== Rumenic acid ==

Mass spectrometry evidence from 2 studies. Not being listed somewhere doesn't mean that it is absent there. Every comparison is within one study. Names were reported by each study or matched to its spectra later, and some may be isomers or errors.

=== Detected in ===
  blood serum (Homo sapiens) [1 study]
  kidney (Mus musculus) [1 study]

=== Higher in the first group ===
  serum of male student race-walking athletes | immediately after race walk vs before race walk | 3.3× (n=19)